## Crude mitochondrial fraction from cold-exposed mouse brown adipose tissue (tamoxifen-treated control mice) (1 to 521 of 1043)

Crude mitochondria were isolated from interscapular brown adipose tissue of mice kept in the cold (6 °C) for 3 days. The mice carried a floxed Fam210a gene but no Cre, received tamoxifen, and served as controls for an inducible adipocyte-specific knockout of Fam210a. Brown fat generates heat through the uncoupling protein UCP1 in the mitochondrial inner membrane. A crude fraction also carries ER, lipid-droplet and cytosolic material.

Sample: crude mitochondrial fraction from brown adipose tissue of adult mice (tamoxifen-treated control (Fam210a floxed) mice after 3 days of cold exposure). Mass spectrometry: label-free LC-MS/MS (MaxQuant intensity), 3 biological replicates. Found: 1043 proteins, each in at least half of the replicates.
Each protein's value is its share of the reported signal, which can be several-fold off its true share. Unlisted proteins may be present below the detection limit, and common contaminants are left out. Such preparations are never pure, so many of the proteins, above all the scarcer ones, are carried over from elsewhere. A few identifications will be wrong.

gene,abundance (%),seen_in,known_location
Hadha,5.1,3/3,mitochondrion
Aco2,5,3/3,mitochondrion
Gpd2,2.9,3/3,mitochondrion
Hadhb,2.6,3/3,mitochondrion and endoplasmic reticulum
Ucp1,2.5,3/3,mitochondrion
Acaa2,2.1,3/3,mitochondrion
Acadvl,2,3/3,mitochondrion
Ogdh,1.8,3/3,mitochondrion and nucleus
Uqcrc1,1.6,3/3,mitochondrion
Uqcrc2,1.4,3/3,mitochondrion
Sdha,1.4,3/3,mitochondrion
Mdh2,1.3,3/3,mitochondrion
Hadh,1.3,3/3,mitochondrion and nucleus
Etfdh,1.3,3/3,mitochondrion
Idh3a,1.3,3/3,mitochondrion
Etfa,1.3,3/3,mitochondrion
Acadl,1.2,3/3,mitochondrion
Acsl1,1.2,3/3,mitochondrion and peroxisome
Atp5f1b,1.2,3/3,mitochondrion
Fasn,1.2,3/3,cytoplasm and melanosome
Hspa9,1.1,3/3,mitochondrion and nucleus
Hspd1,1.1,3/3,mitochondrion
Pc,1.1,3/3,mitochondrion
Pdhb,1,3/3,mitochondrion
Dlat,1,3/3,mitochondrion
Fh,0.99,3/3,mitochondrion and cytoplasm
Mtco2,0.97,3/3,mitochondrion
Ndufs1,0.96,3/3,mitochondrion
Pdha1,0.93,3/3,mitochondrion
Sucla2,0.91,3/3,mitochondrion
Slc25a5,0.89,3/3,mitochondrion and membrane
Immt,0.86,3/3,mitochondrion
Dld,0.85,3/3,mitochondrion and nucleus
Cs,0.84,3/3,mitochondrion
Idh3b,0.83,3/3,
Etfb,0.82,3/3,mitochondrion
Acadm,0.81,3/3,mitochondrion
Uqcrfs1,0.8,3/3,mitochondrion
Dlst,0.79,3/3,mitochondrion and nucleus
Cox5a,0.73,3/3,mitochondrion
Atp5f1a,0.72,3/3,mitochondrion and cell membrane
Sdhb,0.7,3/3,mitochondrion
Acat1,0.64,3/3,mitochondrion
Cyc1,0.63,3/3,mitochondrion
Cpt2,0.63,3/3,mitochondrion
Eci1,0.57,3/3,mitochondrion
Cox6b1,0.56,3/3,mitochondrion
Gpd1,0.53,3/3,cytoplasm
Ndufv1,0.51,3/3,mitochondrion
Cox4i1,0.5,3/3,mitochondrion
Letm1,0.49,3/3,mitochondrion
Aldh6a1,0.49,3/3,mitochondrion
Ndufa10,0.48,3/3,mitochondrion
Phb1,0.48,3/3,mitochondrion and nucleus
Aldh2,0.46,3/3,mitochondrion
Suclg1,0.46,3/3,mitochondrion
Cpt1b,0.42,3/3,mitochondrion
Idh3g,0.42,3/3,mitochondrion
Ndufa4,0.41,3/3,mitochondrion
Slc25a20,0.41,3/3,mitochondrion
Echs1,0.41,3/3,mitochondrion
Decr1,0.4,3/3,mitochondrion
Ndufa9,0.4,3/3,mitochondrion
Acads,0.39,3/3,mitochondrion
Alb,0.38,3/3,secreted
Cd36,0.38,3/3,cell membrane and apical cell membrane
Ndufb10,0.37,3/3,mitochondrion
Uqcrb,0.35,3/3,mitochondrion
Dbt,0.34,3/3,mitochondrion
Mpc2,0.32,3/3,mitochondrion
Ndufs2,0.32,3/3,mitochondrion
Aifm1,0.32,3/3,mitochondrion and cytoplasm
Uqcrh,0.32,3/3,mitochondrion
Pcca,0.31,3/3,mitochondrion
Hbb-bs,0.31,3/3,
Pccb,0.3,3/3,mitochondrion
Ndufa8,0.3,3/3,mitochondrion
Idh2,0.3,3/3,mitochondrion
Hk2,0.29,3/3,mitochondrion and cytoplasm
Ndufs3,0.29,3/3,mitochondrion
Cox5b,0.29,3/3,mitochondrion
Sod2,0.27,3/3,mitochondrion
Letmd1,0.27,3/3,mitochondrion and nucleus
Actg1,0.25,3/3,cytoplasm and cytoskeleton
Phb2,0.25,3/3,mitochondrion and cytoplasm
Ndufab1,0.25,3/3,mitochondrion
Vdac1,0.25,3/3,mitochondrion and cell membrane
Chchd3,0.24,3/3,mitochondrion and cytoplasm
Ech1,0.24,3/3,mitochondrion and peroxisome
Ndufv2,0.24,3/3,mitochondrion
Crat,0.22,3/3,endoplasmic reticulum and peroxisome
Gapdh,0.22,3/3,cytoplasm and cytosol
Cox6c,0.21,3/3,mitochondrion
Aldoa,0.21,3/3,cytoplasm and myofibril
Hibadh,0.21,3/3,mitochondrion
Ndufa12,0.21,3/3,mitochondrion
Ndufa13,0.21,3/3,mitochondrion and nucleus
Cycs,0.21,3/3,mitochondrion
Ndufs6,0.21,3/3,mitochondrion
Tufm,0.2,3/3,mitochondrion
Slc25a3,0.2,3/3,mitochondrion
Slc25a1,0.2,3/3,mitochondrion
Ndufb9,0.2,3/3,mitochondrion
Eno1,0.2,3/3,cytoplasm and cell membrane
Vdac2,0.2,3/3,mitochondrion and membrane
Glud1,0.2,3/3,mitochondrion and endoplasmic reticulum
Pkm,0.19,3/3,cytoplasm and nucleus
Cat,0.18,3/3,peroxisome
Lrpprc,0.18,3/3,mitochondrion and nucleus
Acly,0.18,3/3,
Ndufs4,0.18,3/3,mitochondrion
Ndufa5,0.17,3/3,mitochondrion
Hba,0.17,3/3,
Prdx3,0.16,3/3,mitochondrion and cytoplasm
Uqcr10,0.16,3/3,mitochondrion
Hspe1,0.16,3/3,mitochondrion
Bsg,0.16,3/3,cell membrane and photoreceptor inner segment
Hsdl2,0.16,3/3,peroxisome and mitochondrion
Hsd17b10,0.16,3/3,mitochondrion
Pdhx,0.16,3/3,mitochondrion
Slc25a4,0.16,3/3,mitochondrion and membrane
Mecr,0.16,3/3,mitochondrion
Atp5po,0.16,3/3,mitochondrion
Vwa8,0.16,3/3,mitochondrion
Fabp4,0.16,3/3,cytoplasm and nucleus
Ctsd,0.15,3/3,lysosome and melanosome
Samm50,0.15,3/3,mitochondrion and cytoplasm
Ndufa6,0.15,3/3,mitochondrion
Ndufs8,0.15,3/3,mitochondrion
Mgll,0.14,3/3,cytoplasm and cytosol
Gatd3,0.14,3/3,mitochondrion
Tkt,0.14,3/3,
Ephx2,0.14,3/3,cytoplasm and peroxisome
Atp5pd,0.14,3/3,mitochondrion
Mccc1,0.14,3/3,mitochondrion
Ces1d,0.14,3/3,endoplasmic reticulum and cytoplasm
Acot11,0.14,3/3,mitochondrion and cytoplasm
Cox7a1,0.13,3/3,mitochondrion
Hibch,0.13,3/3,mitochondrion
Uqcrq,0.13,3/3,mitochondrion
Aldh4a1,0.13,3/3,mitochondrion
Cox6a1,0.12,3/3,mitochondrion
Mtch2,0.12,3/3,mitochondrion
Opa1,0.12,3/3,mitochondrion
Sptan1,0.12,3/3,
Ndufs7,0.12,3/3,mitochondrion
Scp2,0.12,3/3,cytoplasm and peroxisome
Kgd4,0.12,3/3,mitochondrion
Ndufb3,0.12,3/3,mitochondrion
Ndufb6,0.12,3/3,mitochondrion
Atp1a2,0.12,3/3,membrane and cell membrane
Ndufs5,0.12,3/3,mitochondrion
Ndufa2,0.11,3/3,mitochondrion
Maob,0.11,3/3,mitochondrion
Prdx5,0.11,3/3,mitochondrion and cytoplasm
Ndufb7,0.11,3/3,mitochondrion
Lonp1,0.11,3/3,mitochondrion
Cox7a2,0.11,3/3,mitochondrion
Sptbn1,0.1,3/3,cytoplasm and cytoskeleton
Hspa8,0.1,3/3,cytoplasm and melanosome
Mtx2,0.1,3/3,mitochondrion
Sdhc,0.1,3/3,mitochondrion
Ptges2,0.1,3/3,Golgi and nucleus
Coq9,0.1,3/3,mitochondrion
Ctsb,0.1,3/3,lysosome and melanosome
Ndufv3,0.1,3/3,
Isoc2a,0.097,3/3,cytoplasm and nucleus
Aoc3,0.097,3/3,cell membrane
Ndufb4,0.095,3/3,mitochondrion
Ndufa3,0.094,3/3,mitochondrion
Slc16a1,0.094,3/3,cell membrane and basolateral cell membrane
Ndufb8,0.092,3/3,mitochondrion
Abcd3,0.092,3/3,peroxisome
Ndufb5,0.091,3/3,mitochondrion
Clybl,0.09,3/3,mitochondrion
Hsd17b4,0.086,3/3,peroxisome
Acad9,0.084,3/3,mitochondrion
Cisd1,0.082,3/3,mitochondrion
Apool,0.081,3/3,mitochondrion
Slc25a22,0.08,3/3,mitochondrion
Anxa6,0.08,3/3,cytoplasm and melanosome
Suclg2,0.079,3/3,mitochondrion
Timm50,0.079,3/3,mitochondrion
Ivd,0.077,3/3,mitochondrion
Acot2/Acot1,0.076,3/3,mitochondrion
Atp5f1d,0.076,3/3,mitochondrion
Coq8a,0.076,3/3,mitochondrion
Ldha,0.076,3/3,cytoplasm
Ndufc2,0.075,3/3,mitochondrion
Mccc2,0.075,3/3,mitochondrion
Mpc1,0.074,3/3,mitochondrion
Mmut,0.074,3/3,mitochondrion and cytoplasm
Apoo,0.073,3/3,mitochondrion and endoplasmic reticulum
Slc25a11,0.073,3/3,mitochondrion
Acss1,0.073,3/3,mitochondrion
Timm44,0.071,3/3,mitochondrion
Ndufa7,0.068,3/3,mitochondrion
Micos13,0.067,3/3,mitochondrion
Trap1,0.066,3/3,mitochondrion
Ehhadh,0.064,3/3,peroxisome
Afg3l2,0.063,3/3,mitochondrion
Mtco1,0.062,3/3,mitochondrion
Acsf2,0.061,3/3,mitochondrion
Sfxn1,0.061,3/3,mitochondrion
Atp5c1,0.06,3/3,
Atp5pb,0.06,3/3,mitochondrion
Acsl5,0.06,3/3,mitochondrion and endoplasmic reticulum
Ndufb11,0.059,3/3,mitochondrion
Grpel1,0.058,3/3,mitochondrion
Pdk4,0.057,3/3,mitochondrion
Atad3a,0.056,3/3,mitochondrion
Adhfe1,0.056,3/3,mitochondrion
H2ac12/H2aj/H2ac20/…,0.055,3/3,nucleus and chromosome
Vdac3,0.055,3/3,mitochondrion and membrane
Plin1,0.054,3/3,endoplasmic reticulum and lipid droplet
Eci2,0.054,3/3,mitochondrion and peroxisome
Bckdha,0.054,3/3,mitochondrion
Mtnd5,0.053,3/3,mitochondrion
Rmdn3,0.052,3/3,mitochondrion and cytoplasm
Ywhag,0.052,3/3,cytoplasm and cytosol
Ak3,0.051,3/3,mitochondrion
Bckdhb,0.049,3/3,mitochondrion
Slc25a35,0.048,3/3,mitochondrion
Eef1a1,0.048,3/3,cytoplasm and nucleus
Mtx1,0.047,3/3,mitochondrion
Oxct1,0.047,3/3,mitochondrion
Lipe,0.047,3/3,cell membrane and membrane
Ak2,0.046,3/3,mitochondrion
Slc25a42,0.046,3/3,mitochondrion
Stoml2,0.046,3/3,cell membrane and mitochondrion
Atp5mf,0.046,3/3,mitochondrion
Nipsnap2,0.045,3/3,mitochondrion and cytoplasm
Cav1,0.045,3/3,Golgi and cell membrane
Gnas,0.044,3/3,cell membrane
Anxa5,0.044,3/3,
Ociad1,0.042,3/3,endosome
Psap,0.042,3/3,secreted and lysosome
Mgst1,0.042,3/3,endoplasmic reticulum and mitochondrion
Hsp90ab1,0.042,3/3,cytoplasm and melanosome
Bcat2,0.041,3/3,mitochondrion
Hint2,0.041,3/3,mitochondrion
Atp5me,0.041,3/3,mitochondrion
Mtnd1,0.04,3/3,mitochondrion
Slc25a51,0.04,3/3,mitochondrion
Acox1,0.04,3/3,peroxisome
Tsfm,0.039,3/3,mitochondrion
Ca3,0.039,3/3,cytoplasm
Micos10,0.039,3/3,mitochondrion
Iars2,0.038,3/3,mitochondrion
Dnaja3,0.038,3/3,mitochondrion and cytoplasm
Chchd6,0.037,3/3,mitochondrion
Pdk2,0.037,3/3,mitochondrion
Slc4a1,0.037,3/3,cell membrane and basolateral cell membrane
Tomm22,0.036,3/3,mitochondrion
Hspa5,0.036,3/3,endoplasmic reticulum and melanosome
Ctsz,0.036,3/3,lysosome
Hsd17b8,0.035,3/3,mitochondrion
Atp5mg,0.034,3/3,mitochondrion
Myo1c,0.034,3/3,cytoplasm and nucleus
Mtarc2,0.034,3/3,mitochondrion and peroxisome
Hist1h2bp/H2bc12/H2bc4/…,0.033,3/3,nucleus and chromosome
Timm9,0.032,3/3,mitochondrion
Mdh1,0.032,3/3,cytoplasm and cytosol
Stom,0.032,3/3,cell membrane and cytoplasm
Fam162a,0.032,3/3,mitochondrion
Cisd3,0.032,3/3,mitochondrion
Macrod1,0.032,3/3,nucleus
Pgam1,0.032,3/3,
Acad11,0.032,3/3,peroxisome and mitochondrion
Acta1/Actc1/Acta2/…,0.031,3/3,cytoplasm and cytoskeleton
Acaa1a,0.031,3/3,peroxisome
Pam16,0.031,3/3,mitochondrion
Got2,0.031,3/3,mitochondrion and cell membrane
H4c1,0.031,3/3,nucleus and chromosome
Auh,0.031,3/3,mitochondrion
Sod1,0.03,3/3,cytoplasm and nucleus
Mcee,0.03,3/3,mitochondrion
Rab1b,0.03,3/3,cytoplasm and membrane
Acad10,0.029,3/3,
Pgk1,0.029,3/3,cytoplasm and cytosol
Gstk1,0.028,3/3,mitochondrion
Mrpl12,0.028,3/3,mitochondrion
Anxa2,0.028,3/3,secreted and extracellular space
Gpi,0.028,3/3,cytoplasm and secreted
Prodh,0.028,3/3,mitochondrion
Lap3,0.028,3/3,cytoplasm
Gnb2/Gnb4,0.028,3/3,cytoplasm and perinuclear region
Glul,0.028,3/3,cytoplasm and cytosol
Ndufa11,0.028,3/3,mitochondrion
C1qbp,0.028,3/3,mitochondrion and nucleus
Gpam,0.028,3/3,mitochondrion
Fam210a,0.028,3/3,membrane and mitochondrion
Mlycd,0.027,3/3,cytoplasm and mitochondrion
Mtnd4,0.027,3/3,mitochondrion
Dhrs4,0.027,3/3,peroxisome
Sfxn5,0.026,3/3,mitochondrion
Uba52/Rps27a/Ubb/…,0.026,3/3,cytoplasm and nucleus
Gfm1,0.026,3/3,mitochondrion
Cyb5r3,0.026,3/3,endoplasmic reticulum and mitochondrion
Atp5pf,0.026,3/3,mitochondrion
Afg1l,0.025,3/3,mitochondrion
Tomm70,0.025,3/3,mitochondrion
Acad8,0.025,3/3,mitochondrion
Coa3,0.024,3/3,mitochondrion
Acadsb,0.024,3/3,mitochondrion
Atp1b3,0.024,3/3,apical cell membrane and basolateral cell membrane
Hmgcl,0.024,3/3,mitochondrion and peroxisome
Prdx1,0.024,3/3,cytoplasm
Pgd,0.024,3/3,cytoplasm
Cox17,0.023,3/3,mitochondrion and cytoplasm
Txnrd2,0.023,3/3,mitochondrion
Ehd2,0.023,3/3,cell membrane and membrane
Ppia,0.023,3/3,cytoplasm and secreted
Kyat3,0.023,3/3,
Tmem143,0.023,3/3,membrane
Cox7a2l,0.023,3/3,mitochondrion
Cavin1,0.023,3/3,membrane and caveola
Cox7c,0.022,3/3,mitochondrion
Bcl2l13,0.022,3/3,mitochondrion
Clpp,0.022,3/3,mitochondrion
Acaca,0.022,3/3,cytoplasm and cytosol
Slirp,0.022,3/3,mitochondrion and nucleus
Taldo1,0.022,3/3,nucleus and cytoplasm
Grn,0.021,3/3,secreted and lysosome
Hccs,0.021,3/3,mitochondrion and membrane
Tpi1,0.021,3/3,cytoplasm
Timm17a,0.021,3/3,mitochondrion
Tomm40,0.02,3/3,mitochondrion
Aldh5a1,0.02,3/3,mitochondrion
Slc25a19,0.02,3/3,mitochondrion
Cbr4,0.02,3/3,mitochondrion
Acss3,0.02,3/3,mitochondrion
Atp5mk,0.02,3/3,mitochondrion
Chdh,0.02,3/3,mitochondrion
Acsf3,0.019,3/3,mitochondrion
Cox20,0.019,3/3,mitochondrion
Timm10,0.019,3/3,mitochondrion
Ndufb1,0.019,3/3,mitochondrion
Lamp1,0.018,3/3,lysosome and endosome membrane
Hsd17b12,0.018,3/3,endoplasmic reticulum
Comtd1,0.018,3/3,membrane
Rab7a,0.018,3/3,cytoplasmic vesicle and phagosome membrane
Bphl,0.018,3/3,mitochondrion
Gja1,0.017,3/3,cell membrane and cell junction
Pdia3,0.017,3/3,endoplasmic reticulum and melanosome
Tf,0.017,3/3,secreted
Timm13,0.017,3/3,mitochondrion
Tst,0.017,3/3,mitochondrion
Apmap,0.017,3/3,membrane
Ndufa1,0.017,3/3,mitochondrion
Clpx,0.017,3/3,mitochondrion
Ppa2,0.017,3/3,mitochondrion
Apoh,0.017,3/3,secreted
Timm23,0.017,3/3,mitochondrion
Ppif,0.017,3/3,mitochondrion
Abcb8,0.016,3/3,mitochondrion
Rmdn1,0.016,3/3,cytoplasm and cytoskeleton
Fahd2a,0.016,3/3,mitochondrion
Agk,0.016,3/3,mitochondrion
Tubb4b/Tubb4a,0.016,3/3,cytoplasm and cytoskeleton
Plin2,0.016,3/3,membrane and lipid droplet
Aifm2,0.016,3/3,lipid droplet and cell membrane
Rab14,0.016,3/3,recycling endosome and early endosome membrane
Gcdh,0.016,3/3,mitochondrion
Ptgr3,0.016,3/3,peroxisome
Chchd4,0.015,3/3,mitochondrion
Ucp3,0.015,3/3,mitochondrion
Fis1,0.015,3/3,mitochondrion and peroxisome
Gng12,0.015,3/3,cell membrane
Bcap31,0.015,3/3,endoplasmic reticulum
Dbi,0.015,3/3,endoplasmic reticulum and Golgi
Slc4a4,0.015,3/3,basolateral cell membrane and cell membrane
Rab11b/Rab11a,0.015,3/3,recycling endosome membrane and cytoplasmic vesicle
Ccdc51,0.015,3/3,mitochondrion
Myh9,0.015,3/3,cytoplasm and cytoskeleton
Rab5c,0.015,3/3,cell membrane and early endosome membrane
Arl8b/Arl8a,0.015,3/3,late endosome membrane and lysosome
Dnajc11,0.015,3/3,mitochondrion
Rab1a,0.015,3/3,Golgi and endoplasmic reticulum
Calr,0.015,3/3,endoplasmic reticulum and cytoplasm
Vim,0.014,3/3,cytoplasm and cytoskeleton
Me1,0.014,3/3,cytoplasm
Coq3,0.014,3/3,mitochondrion
Cyb5a,0.014,3/3,endoplasmic reticulum and microsome membrane
Ghitm,0.014,3/3,mitochondrion
Q8VE95,0.014,3/3,
Coq7,0.014,3/3,mitochondrion
Dhodh,0.014,3/3,mitochondrion
Tmem14c,0.014,3/3,mitochondrion
Ccdc90b,0.013,3/3,mitochondrion
Mrps22,0.013,3/3,mitochondrion
Taco1,0.013,3/3,mitochondrion
Prxl2a,0.013,3/3,cytoplasm and secreted
Surf1,0.013,3/3,mitochondrion
Tspo,0.013,2/3,mitochondrion and membrane
Ndufaf2,0.013,3/3,mitochondrion
Arhgdia,0.013,3/3,cytoplasm
Vapb,0.013,3/3,endoplasmic reticulum
Ecsit,0.013,3/3,cytoplasm and nucleus
Spta1,0.013,3/3,cytoplasm and cytoskeleton
Oxa1l,0.013,3/3,mitochondrion
Txn2,0.013,3/3,mitochondrion
Rhoa/Rhoc,0.012,3/3,cell membrane and cytoplasm
Scarb2,0.012,3/3,lysosome
Acot9/Acot10,0.012,3/3,mitochondrion
Mrps23,0.012,3/3,mitochondrion
Mavs,0.012,3/3,mitochondrion and peroxisome
Agpat2,0.012,3/3,endoplasmic reticulum
Ckb,0.012,3/3,cytoplasm and cytosol
Echdc3,0.012,3/3,mitochondrion
Slc3a2,0.012,3/3,apical cell membrane and cell membrane
Gk,0.012,3/3,mitochondrion and nucleus
Canx,0.012,3/3,endoplasmic reticulum and mitochondrion
Eef2,0.012,3/3,cytoplasm and nucleus
Ndufaf1,0.012,3/3,mitochondrion
Rab10,0.011,3/3,cytoplasmic vesicle membrane and Golgi
Cyb5b,0.011,3/3,mitochondrion
G6pdx,0.011,3/3,cytoplasm and cytosol
Pmpca,0.011,3/3,mitochondrion
Tuba1c/Tuba1a/Tuba3a,0.011,3/3,cytoplasm and cytoskeleton
Dhrs7b,0.011,3/3,endoplasmic reticulum
Ptrh2,0.011,3/3,mitochondrion
Sdhd,0.011,3/3,mitochondrion
Akr1b10,0.011,3/3,
Nit2,0.011,3/3,cytoplasm
Epb41l2,0.011,3/3,cytoplasm and cytoskeleton
Sptb,0.011,3/3,cytoplasm and cytoskeleton
Gpx4,0.011,3/3,mitochondrion and cytoplasm
Acot13,0.011,3/3,cytoplasm and cytosol
Reep5,0.011,3/3,endoplasmic reticulum and sarcoplasmic reticulum membrane
Itgb1,0.011,3/3,cell membrane and cell projection
Rab6a/Rab6b/Rab39a,0.011,3/3,Golgi and cytoplasmic vesicle
Idh1,0.01,3/3,cytoplasm and cytosol
Ldhb,0.01,3/3,cytoplasm and mitochondrion
Tomm20,0.01,3/3,mitochondrion
Lypla1,0.01,3/3,cytoplasm and cell membrane
Gmpr,0.01,3/3,
Mmaa,0.01,3/3,mitochondrion and cytoplasm
Chchd2,0.0099,3/3,nucleus and mitochondrion
Dhrs7,0.0097,3/3,endoplasmic reticulum
Aldh9a1,0.0097,3/3,cytoplasm and cytosol
Lamtor1,0.0095,3/3,lysosome and late endosome membrane
Fdx1,0.0094,3/3,mitochondrion
Tfam,0.0094,3/3,mitochondrion and nucleus
Coq6,0.0093,3/3,mitochondrion and Golgi
Ndufaf4,0.0091,3/3,mitochondrion and membrane
Rap1a,0.0091,3/3,cell membrane and cell junction
Mpz,0.009,3/3,cell membrane
Mrps27,0.009,3/3,cytoplasm and mitochondrion
Ehd1,0.009,3/3,recycling endosome membrane and early endosome membrane
Txn,0.0089,3/3,nucleus and cytoplasm
Klhdc7a,0.0089,3/3,membrane
Tmem11,0.0089,3/3,mitochondrion
Timm29,0.0088,3/3,mitochondrion
Rhot1,0.0086,3/3,mitochondrion
Fundc2,0.0085,3/3,mitochondrion and nucleus
Coasy,0.0084,3/3,cytoplasm and mitochondrion
Rac1/Rac3/Rac2,0.0084,3/3,cell membrane and melanosome
Echdc1,0.0084,3/3,cytoplasm and cytosol
Timm8a1,0.0083,3/3,mitochondrion
Romo1,0.0082,3/3,mitochondrion
Atp2a2,0.0078,3/3,endoplasmic reticulum and sarcoplasmic reticulum membrane
Pdk1,0.0076,3/3,mitochondrion
Cavin2,0.0076,3/3,cytoplasm and cytosol
Ptcd3,0.0074,3/3,mitochondrion
Higd1a,0.0074,3/3,mitochondrion
Glrx5,0.0074,3/3,mitochondrion
Mtatp8,0.0074,2/3,mitochondrion
Mrpl37,0.0073,3/3,mitochondrion
mt-Nd2,0.0073,3/3,mitochondrion
Mtfp1,0.0072,3/3,mitochondrion
Pfkl,0.0072,3/3,cytoplasm
Lamp2,0.0072,3/3,lysosome and endosome membrane
Mtch1,0.0072,3/3,mitochondrion
Tmem70,0.0071,3/3,mitochondrion
Gcsh,0.0071,3/3,mitochondrion
Ywhab,0.007,3/3,cytoplasm and melanosome
Pygl,0.007,3/3,cytoplasm and cytosol
Cav2,0.007,3/3,nucleus and cytoplasm
Naxe,0.0069,3/3,mitochondrion and secreted
Gna13,0.0068,3/3,membrane and melanosome
Cbr1,0.0068,3/3,cytoplasm
Atp6v1b2/Atp6v1b1,0.0068,3/3,apical cell membrane and melanosome
Epb41,0.0067,3/3,nucleus and cytoplasm
Pisd,0.0066,3/3,mitochondrion and cytoplasm
Cmc2,0.0066,3/3,mitochondrion
Timm8b,0.0066,3/3,mitochondrion
Poldip2,0.0066,3/3,mitochondrion and nucleus
Mrpl38,0.0066,3/3,mitochondrion
Oat,0.0066,3/3,mitochondrion
Pex14,0.0065,3/3,peroxisome
Nudt7,0.0065,3/3,peroxisome
Tmem126a,0.0065,3/3,mitochondrion
Apoa2,0.0065,3/3,secreted
Atp1b1,0.0064,3/3,cell membrane and apical cell membrane
Mfn2,0.0064,3/3,mitochondrion
Mrpl46,0.0064,3/3,mitochondrion
Tmem256,0.0064,3/3,membrane
Adck1,0.0062,3/3,mitochondrion
Serpinh1,0.0062,3/3,endoplasmic reticulum
Vapa,0.0061,3/3,endoplasmic reticulum and cell membrane
Oxsm,0.0061,3/3,mitochondrion
Bcs1l,0.0061,3/3,mitochondrion
Gnb1,0.0061,3/3,
Nme2,0.0061,3/3,cytoplasm and cell projection
Slc35a4,0.0061,3/3,
Ndufaf3,0.0061,3/3,nucleus and mitochondrion
Abhd11,0.006,3/3,mitochondrion
Spg7,0.006,3/3,mitochondrion
Slc1a5,0.006,3/3,cell membrane and melanosome
Cox15,0.006,3/3,mitochondrion
Hsp90b1,0.0059,3/3,endoplasmic reticulum and sarcoplasmic reticulum lumen
Atp1a1,0.0059,3/3,cell membrane and basolateral cell membrane
Mrps9,0.0059,3/3,mitochondrion
Dnajc15,0.0059,3/3,mitochondrion
Mtx3,0.0058,3/3,
Glod4,0.0058,3/3,mitochondrion
Ank1,0.0057,3/3,cytoplasm and cytoskeleton
Tbrg4,0.0057,3/3,mitochondrion
Hk1,0.0057,3/3,mitochondrion and cytoplasm
Mrps34,0.0056,3/3,mitochondrion

Fatty-acid β-oxidation enzymes (the trifunctional enzyme subunits, ACADVL, ACAA2) and TCA-cycle enzymes rank highest, with UCP1 among the top few, as expected for thermogenic brown fat mitochondria. Mitochondrial glycerol-3-phosphate dehydrogenase (GPD2) and its cytosolic partner GPD1 are both prominent, reflecting the glycerophosphate shuttle that is characteristic of brown adipocytes. Fatty acid synthase is also abundant because the fraction is crude and not purified mitochondria.